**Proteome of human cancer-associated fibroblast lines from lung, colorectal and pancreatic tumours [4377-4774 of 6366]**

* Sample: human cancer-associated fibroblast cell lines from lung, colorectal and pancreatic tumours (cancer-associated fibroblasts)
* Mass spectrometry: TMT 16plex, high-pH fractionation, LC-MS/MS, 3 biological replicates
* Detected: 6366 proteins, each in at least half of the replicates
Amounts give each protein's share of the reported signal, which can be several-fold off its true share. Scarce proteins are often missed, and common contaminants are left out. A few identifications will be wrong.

4377. UBAC1 [Q9BSL1]  25 ppm
4378. TBC1D2B [Q9UPU7]  25 ppm
4379. DMBT1 [Q9UGM3]  25 ppm
4380. SMYD5 [Q6GMV2]  25 ppm
4381. STXBP5 [Q5T5C0]  25 ppm
4382. CHMP1B [Q7LBR1]  25 ppm
4383. TRMT61A [Q96FX7]  25 ppm
4384. RGPD5 [Q99666]  25 ppm
4385. ANKS1A [Q92625]  25 ppm
4386. GSE1 [Q14687]  25 ppm
4387. GLYR1 [Q49A26]  25 ppm
4388. UGGT2 [Q9NYU1]  25 ppm
4389. IPO13 [O94829]  25 ppm
4390. DNAAF10 [Q96MX6]  25 ppm
4391. MTRR [Q9UBK8]  24 ppm
4392. YTHDC1 [Q96MU7]  24 ppm
4393. RANGRF [Q9HD47]  24 ppm
4394. PCNT [O95613]  24 ppm
4395. KCMF1 [Q9P0J7]  24 ppm
4396. CHKA [P35790]  24 ppm
4397. DNAJC21 [Q5F1R6]  24 ppm
4398. IRF3 [Q14653]  24 ppm
4399. SLAIN2 [Q9P270]  24 ppm
4400. ANAPC4 [Q9UJX5]  24 ppm
4401. SHPK [Q9UHJ6]  24 ppm
4402. IFIT1 [P09914]  24 ppm
4403. MRPS11 [P82912]  24 ppm
4404. C15orf40 [Q8WUR7]  24 ppm
4405. GPN1 [Q9HCN4]  24 ppm
4406. EPB41L3 [Q9Y2J2]  24 ppm
4407. GINS2 [Q9Y248]  24 ppm
4408. TERF2 [Q15554]  24 ppm
4409. DHRS11 [Q6UWP2]  24 ppm
4410. SDF2L1 [Q9HCN8]  24 ppm
4411. MSRB3 [Q8IXL7]  24 ppm
4412. GLCE [O94923]  24 ppm
4413. TRIM11 [Q96F44]  24 ppm
4414. Q6ZSR9, Uncharacterized protein FLJ45252  24 ppm
4415. LENG1 [Q96BZ8]  24 ppm
4416. PDK2 [Q15119]  24 ppm
4417. MVB12A [Q96EY5]  24 ppm
4418. PLSCR1 [O15162]  24 ppm
4419. POLR1G [O15446]  24 ppm
4420. CCDC12 [Q8WUD4]  24 ppm
4421. TFB1M [Q8WVM0]  24 ppm
4422. CBFB [Q13951]  24 ppm
4423. SEC14L2 [O76054]  24 ppm
4424. ATP9A [O75110]  24 ppm
4425. VMA12 [Q8N511]  24 ppm
4426. YIPF1 [Q9Y548]  24 ppm
4427. RBM33 [Q96EV2]  24 ppm
4428. MORF4L1 [Q9UBU8]  24 ppm
4429. HAX1 [O00165]  24 ppm
4430. GIT1 [Q9Y2X7]  24 ppm
4431. FUNDC2 [Q9BWH2]  24 ppm
4432. RAB3D [O95716]  24 ppm
4433. RWDD4 [Q6NW29]  24 ppm
4434. CES2 [O00748]  24 ppm
4435. CCDC127 [Q96BQ5]  24 ppm
4436. MIS12 [Q9H081]  24 ppm
4437. NIPBL [Q6KC79]  24 ppm
4438. RBM8A [Q9Y5S9]  24 ppm
4439. NGDN [Q8NEJ9]  24 ppm
4440. NCOA7 [Q8NI08]  24 ppm
4441. MNAT1 [P51948]  24 ppm
4442. NR2C2AP [Q86WQ0]  23 ppm
4443. HLCS [P50747]  23 ppm
4444. ARRB1 [P49407]  23 ppm
4445. MED15 [Q96RN5]  23 ppm
4446. SIRT5 [Q9NXA8]  23 ppm
4447. WDR4 [P57081]  23 ppm
4448. AGA [P20933]  23 ppm
4449. CNOT11 [Q9UKZ1]  23 ppm
4450. DCUN1D5 [Q9BTE7]  23 ppm
4451. PDE4DIP [Q5VU43]  23 ppm
4452. PLEKHG2 [Q9H7P9]  23 ppm
4453. ACOT8 [O14734]  23 ppm
4454. CDK16 [Q00536]  23 ppm
4455. CKAP2 [Q8WWK9]  23 ppm
4456. HOMER3 [Q9NSC5]  23 ppm
4457. EXOC6 [Q8TAG9]  23 ppm
4458. MIB1 [Q86YT6]  23 ppm
4459. TCF3 [P15923]  23 ppm
4460. TMEM205 [Q6UW68]  23 ppm
4461. DPH6 [Q7L8W6]  23 ppm
4462. H3-3A [P84243]  23 ppm
4463. NDUFB5 [O43674]  23 ppm
4464. GRAMD1A [Q96CP6]  23 ppm
4465. DDX3Y [O15523]  23 ppm
4466. TRMT2A [Q8IZ69]  23 ppm
4467. CHUK [O15111]  23 ppm
4468. HERC1 [Q15751]  23 ppm
4469. ORC1 [Q13415]  23 ppm
4470. PPP2R5B [Q15173]  23 ppm
4471. FAM120B [Q96EK7]  23 ppm
4472. RHOT1 [Q8IXI2]  23 ppm
4473. XPNPEP3 [Q9NQH7]  23 ppm
4474. MRPL16 [Q9NX20]  23 ppm
4475. ISG20L2 [Q9H9L3]  23 ppm
4476. TGFB2 [P61812]  23 ppm
4477. LRRC8D [Q7L1W4]  23 ppm
4478. GAMT [Q14353]  23 ppm
4479. AKTIP [Q9H8T0]  23 ppm
4480. OXR1 [Q8N573]  23 ppm
4481. ATG5 [Q9H1Y0]  23 ppm
4482. LGMN [Q99538]  23 ppm
4483. DCUN1D3 [Q8IWE4]  23 ppm
4484. SMG7 [Q92540]  23 ppm
4485. MYD88 [Q99836]  23 ppm
4486. GHDC [Q8N2G8]  23 ppm
4487. UNK [Q9C0B0]  23 ppm
4488. RIOK1 [Q9BRS2]  23 ppm
4489. GATC [O43716]  23 ppm
4490. IRF2BP1 [Q8IU81]  23 ppm
4491. JUND [P17535]  23 ppm
4492. MINK1 [Q8N4C8]  23 ppm
4493. CCDC85C [A6NKD9]  23 ppm
4494. TTYH3 [Q9C0H2]  23 ppm
4495. CCDC9B [Q6ZUT6]  23 ppm
4496. MTMR12 [Q9C0I1]  23 ppm
4497. AP4E1 [Q9UPM8]  23 ppm
4498. KIRREL1 [Q96J84]  23 ppm
4499. EIF4ENIF1 [Q9NRA8]  23 ppm
4500. HDAC7 [Q8WUI4]  23 ppm
4501. HIKESHI [Q53FT3]  23 ppm
4502. UBE2R2 [Q712K3]  23 ppm
4503. SPEN [Q96T58]  23 ppm
4504. CTNNB1 [P35222]  23 ppm
4505. NDEL1 [Q9GZM8]  22 ppm
4506. ARAF [P10398]  22 ppm
4507. SCAMP2 [O15127]  22 ppm
4508. TPRN [Q4KMQ1]  22 ppm
4509. CCDC86 [Q9H6F5]  22 ppm
4510. GNA12 [Q03113]  22 ppm
4511. WRAP53 [Q9BUR4]  22 ppm
4512. MAPK8 [P45983]  22 ppm
4513. GULP1 [Q9UBP9]  22 ppm
4514. PNPLA2 [Q96AD5]  22 ppm
4515. PTPRJ [Q12913]  22 ppm
4516. KATNA1 [O75449]  22 ppm
4517. INTS2 [Q9H0H0]  22 ppm
4518. RPL36AL [Q969Q0]  22 ppm
4519. STK32C [Q86UX6]  22 ppm
4520. LPXN [O60711]  22 ppm
4521. TLK2 [Q86UE8]  22 ppm
4522. MTFR1L [Q9H019]  22 ppm
4523. GK [P32189]  22 ppm
4524. ARL8A [Q96BM9]  22 ppm
4525. MARK2 [Q7KZI7]  22 ppm
4526. PRKAR1B [P31321]  22 ppm
4527. ZMYND11 [Q15326]  22 ppm
4528. CDK5RAP1 [Q96SZ6]  22 ppm
4529. KHDC4 [Q7Z7F0]  22 ppm
4530. ZC3HAV1L [Q96H79]  22 ppm
4531. GORAB [Q5T7V8]  22 ppm
4532. REL [Q04864]  22 ppm
4533. PJA2 [O43164]  22 ppm
4534. CAMK4 [Q16566]  22 ppm
4535. UBE2L5 [A0A1B0GUS4]  22 ppm
4536. FAM111A [Q96PZ2]  22 ppm
4537. SLC35A4 [L0R6Q1]  22 ppm
4538. COMMD7 [Q86VX2]  22 ppm
4539. CDCA8 [Q53HL2]  22 ppm
4540. FEM1B [Q9UK73]  22 ppm
4541. SCAF4 [O95104]  22 ppm
4542. DDX55 [Q8NHQ9]  22 ppm
4543. CELF2 [O95319]  22 ppm
4544. RC3H2 [Q9HBD1]  22 ppm
4545. UBTD1 [Q9HAC8]  22 ppm
4546. POLD3 [Q15054]  22 ppm
4547. CDS2 [O95674]  22 ppm
4548. UTP3 [Q9NQZ2]  22 ppm
4549. CTNNBIP1 [Q9NSA3]  22 ppm
4550. SHOC2 [Q9UQ13]  22 ppm
4551. NUDT16L1 [Q9BRJ7]  22 ppm
4552. TRUB1 [Q8WWH5]  22 ppm
4553. DCTPP1 [Q9H773]  22 ppm
4554. BOD1 [Q96IK1]  22 ppm
4555. CFAP36 [Q96G28]  22 ppm
4556. ARMC5 [Q96C12]  22 ppm
4557. COMMD5 [Q9GZQ3]  22 ppm
4558. PPT2 [Q9UMR5]  22 ppm
4559. RHOB [P62745]  22 ppm
4560. BRD3 [Q15059]  21 ppm
4561. BNIP1 [Q12981]  21 ppm
4562. KDM4A [O75164]  21 ppm
4563. TUBA8 [Q9NY65]  21 ppm
4564. DR1 [Q01658]  21 ppm
4565. PTS [Q03393]  21 ppm
4566. SCAP [Q12770]  21 ppm
4567. PHKA1 [P46020]  21 ppm
4568. NR1H3 [Q13133]  21 ppm
4569. TXNRD2 [Q9NNW7]  21 ppm
4570. CIAO2B [Q9Y3D0]  21 ppm
4571. ZNF384 [Q8TF68]  21 ppm
4572. NAXD [Q8IW45]  21 ppm
4573. TRIM4 [Q9C037]  21 ppm
4574. EVI5L [Q96CN4]  21 ppm
4575. DYSF [O75923]  21 ppm
4576. ERCC3 [P19447]  21 ppm
4577. ATXN3 [P54252]  21 ppm
4578. WIPI2 [Q9Y4P8]  21 ppm
4579. KAT8 [Q9H7Z6]  21 ppm
4580. TSR2 [Q969E8]  21 ppm
4581. CTNNAL1 [Q9UBT7]  21 ppm
4582. MTMR1 [Q13613]  21 ppm
4583. SAMD1 [Q6SPF0]  21 ppm
4584. AKR1C2 [P52895]  21 ppm
4585. PTGR3 [Q8N4Q0]  21 ppm
4586. TACC2 [O95359]  21 ppm
4587. DBR1 [Q9UK59]  21 ppm
4588. NRP1 [O14786]  21 ppm
4589. NIP7 [Q9Y221]  21 ppm
4590. SNF8 [Q96H20]  21 ppm
4591. LRRC14 [Q15048]  21 ppm
4592. SPG21 [Q9NZD8]  21 ppm
4593. MRPS18B [Q9Y676]  21 ppm
4594. CBX8 [Q9HC52]  21 ppm
4595. ITFG1 [Q8TB96]  21 ppm
4596. CAPN7 [Q9Y6W3]  21 ppm
4597. LPIN1 [Q14693]  21 ppm
4598. SYVN1 [Q86TM6]  21 ppm
4599. MEA1 [Q16626]  21 ppm
4600. NDUFS5 [O43920]  21 ppm
4601. CINP [Q9BW66]  21 ppm
4602. EXOSC1 [Q9Y3B2]  21 ppm
4603. BCAS3 [Q9H6U6]  21 ppm
4604. TRMU [O75648]  21 ppm
4605. ARHGAP10 [A1A4S6]  21 ppm
4606. KNL1 [Q8NG31]  21 ppm
4607. CUSTOS [Q96C57]  21 ppm
4608. ARIH2 [O95376]  21 ppm
4609. EIF1AD [Q8N9N8]  21 ppm
4610. ENDOG [Q14249]  21 ppm
4611. THTPA [Q9BU02]  21 ppm
4612. SAAL1 [Q96ER3]  21 ppm
4613. RUNX1 [Q01196]  21 ppm
4614. APOBEC3C [Q9NRW3]  21 ppm
4615. RNASEH2C [Q8TDP1]  21 ppm
4616. DOK1 [Q99704]  21 ppm
4617. LPCAT4 [Q643R3]  21 ppm
4618. TSPYL1 [Q9H0U9]  21 ppm
4619. AMACR [Q9UHK6]  21 ppm
4620. BCKDHB [P21953]  21 ppm
4621. MAP4K3 [Q8IVH8]  20 ppm
4622. GSTZ1 [O43708]  20 ppm
4623. SETDB1 [Q15047]  20 ppm
4624. WDR45 [Q9Y484]  20 ppm
4625. AASS [Q9UDR5]  20 ppm
4626. AGO3 [Q9H9G7]  20 ppm
4627. DNAJB14 [Q8TBM8]  20 ppm
4628. PYCR3 [Q53H96]  20 ppm
4629. PIGO [Q8TEQ8]  20 ppm
4630. TOPBP1 [Q92547]  20 ppm
4631. TMEM115 [Q12893]  20 ppm
4632. PUM2 [Q8TB72]  20 ppm
4633. METTL16 [Q86W50]  20 ppm
4634. TMEM131 [Q92545]  20 ppm
4635. ANKRD39 [Q53RE8]  20 ppm
4636. NME3 [Q13232]  20 ppm
4637. NSUN4 [Q96CB9]  20 ppm
4638. TRA2A [Q13595]  20 ppm
4639. DLG5 [Q8TDM6]  20 ppm
4640. CYP1B1 [Q16678]  20 ppm
4641. AP5Z1 [O43299]  20 ppm
4642. PDK1 [Q15118]  20 ppm
4643. BUD23 [O43709]  20 ppm
4644. MLH1 [P40692]  20 ppm
4645. NFXL1 [Q6ZNB6]  20 ppm
4646. DVL3 [Q92997]  20 ppm
4647. ESS2 [Q96DF8]  20 ppm
4648. MKLN1 [Q9UL63]  20 ppm
4649. ADARB1 [P78563]  20 ppm
4650. RRP7A [Q9Y3A4]  20 ppm
4651. METTL9 [Q9H1A3]  20 ppm
4652. RNASEH2A [O75792]  20 ppm
4653. SLU7 [O95391]  20 ppm
4654. DCBLD2 [Q96PD2]  20 ppm
4655. ABCC3 [O15438]  20 ppm
4656. RNF113A [O15541]  20 ppm
4657. HAUS7 [Q99871]  20 ppm
4658. IMPACT [Q9P2X3]  20 ppm
4659. PRPF18 [Q99633]  20 ppm
4660. DNAJB6 [O75190]  20 ppm
4661. AGRN [O00468]  20 ppm
4662. SIPA1L3 [O60292]  20 ppm
4663. CHURC1 [Q8WUH1]  20 ppm
4664. RAB12 [Q6IQ22]  20 ppm
4665. ATP7B [P35670]  20 ppm
4666. VAMP5 [O95183]  20 ppm
4667. FBXO38 [Q6PIJ6]  20 ppm
4668. GLIPR1 [P48060]  20 ppm
4669. PIGK [Q92643]  20 ppm
4670. NGLY1 [Q96IV0]  20 ppm
4671. PHACTR2 [O75167]  20 ppm
4672. MED7 [O43513]  20 ppm
4673. YTHDF1 [Q9BYJ9]  20 ppm
4674. AKAP10 [O43572]  20 ppm
4675. NOMO1 [Q15155]  20 ppm
4676. VEZT [Q9HBM0]  20 ppm
4677. RNF14 [Q9UBS8]  20 ppm
4678. SPAST [Q9UBP0]  20 ppm
4679. USP19 [O94966]  20 ppm
4680. HMGCR [P04035]  20 ppm
4681. NEGR1 [Q7Z3B1]  20 ppm
4682. MED20 [Q9H944]  20 ppm
4683. UBAP1 [Q9NZ09]  20 ppm
4684. PTPRA [P18433]  20 ppm
4685. GPALPP1 [Q8IXQ4]  20 ppm
4686. TRAFD1 [O14545]  20 ppm
4687. TGFBRAP1 [Q8WUH2]  20 ppm
4688. IRAK4 [Q9NWZ3]  20 ppm
4689. ORC3 [Q9UBD5]  19 ppm
4690. UBE2F [Q969M7]  19 ppm
4691. CREG1 [O75629]  19 ppm
4692. ACTR1B [P42025]  19 ppm
4693. RPE [Q96AT9]  19 ppm
4694. TMED8 [Q6PL24]  19 ppm
4695. RNF2 [Q99496]  19 ppm
4696. UBE2T [Q9NPD8]  19 ppm
4697. DPF2 [Q92785]  19 ppm
4698. NSUN6 [Q8TEA1]  19 ppm
4699. RSRC1 [Q96IZ7]  19 ppm
4700. KIAA1143 [Q96AT1]  19 ppm
4701. GSPT2 [Q8IYD1]  19 ppm
4702. CTU1 [Q7Z7A3]  19 ppm
4703. PINX1 [Q96BK5]  19 ppm
4704. LYRM4 [Q9HD34]  19 ppm
4705. XPR1 [Q9UBH6]  19 ppm
4706. SELENOT [P62341]  19 ppm
4707. POLE4 [Q9NR33]  19 ppm
4708. HUS1 [O60921]  19 ppm
4709. KIF1B [O60333]  19 ppm
4710. SUZ12 [Q15022]  19 ppm
4711. GON7 [Q9BXV9]  19 ppm
4712. POLR2H [P52434]  19 ppm
4713. ARID1B [Q8NFD5]  19 ppm
4714. FBXO28 [Q9NVF7]  19 ppm
4715. COMMD6 [Q7Z4G1]  19 ppm
4716. TEX30 [Q5JUR7]  19 ppm
4717. SNX30 [Q5VWJ9]  19 ppm
4718. MTHFS [P49914]  19 ppm
4719. SLC16A1 [P53985]  19 ppm
4720. C1GALT1 [Q9NS00]  19 ppm
4721. ABLIM1 [O14639]  19 ppm
4722. PTBP2 [Q9UKA9]  19 ppm
4723. TANGO6 [Q9C0B7]  19 ppm
4724. KCT2 [Q8NC54]  19 ppm
4725. POC5 [Q8NA72]  19 ppm
4726. MRPS2 [Q9Y399]  19 ppm
4727. ENSEMBL:ENSBTAP00000023055, (Bos taurus) 68 kDa protein  19 ppm
4728. POLB [P06746]  19 ppm
4729. RANBP10 [Q6VN20]  19 ppm
4730. MAPK7 [Q13164]  19 ppm
4731. RNGTT [O60942]  19 ppm
4732. OSGEPL1 [Q9H4B0]  19 ppm
4733. MICAL3 [Q7RTP6]  19 ppm
4734. HMGN1 [P05114]  19 ppm
4735. ZC3H13 [Q5T200]  19 ppm
4736. DENND10 [Q8TCE6]  19 ppm
4737. CLTCL1 [P53675]  19 ppm
4738. MED8 [Q96G25]  19 ppm
4739. PAFAH2 [Q99487]  19 ppm
4740. MTRF1L [Q9UGC7]  19 ppm
4741. ARHGAP32 [A7KAX9]  19 ppm
4742. PMF1 [Q6P1K2]  19 ppm
4743. ERF [P50548]  19 ppm
4744. CSTF2T [Q9H0L4]  19 ppm
4745. SMYD3 [Q9H7B4]  19 ppm
4746. GINS3 [Q9BRX5]  19 ppm
4747. UQCC2 [Q9BRT2]  19 ppm
4748. EVI5 [O60447]  19 ppm
4749. PCBP3 [P57721]  19 ppm
4750. EPHA4 [P54764]  19 ppm
4751. APAF1 [O14727]  19 ppm
4752. SYF2 [O95926]  19 ppm
4753. SCOC [Q9UIL1]  19 ppm
4754. EPHB4 [P54760]  18 ppm
4755. PTPRF [P10586]  18 ppm
4756. DPYD [Q12882]  18 ppm
4757. DUS1L [Q6P1R4]  18 ppm
4758. ATF2 [P15336]  18 ppm
4759. AKAP17A [Q02040]  18 ppm
4760. EXT1 [Q16394]  18 ppm
4761. PSMG3 [Q9BT73]  18 ppm
4762. TRPM4 [Q8TD43]  18 ppm
4763. BCS1L [Q9Y276]  18 ppm
4764. NDOR1 [Q9UHB4]  18 ppm
4765. PRXL2B [Q8TBF2]  18 ppm
4766. ARMCX2 [Q7L311]  18 ppm
4767. TSC1 [Q92574]  18 ppm
4768. OARD1 [Q9Y530]  18 ppm
4769. VMA22 [Q96NT0]  18 ppm
4770. PPCDC [Q96CD2]  18 ppm
4771. TNIK [Q9UKE5]  18 ppm
4772. NOMO3 [P69849]  18 ppm
4773. MIDEAS [Q6PJG2]  18 ppm
4774. MRFAP1 [Q9Y605]  18 ppm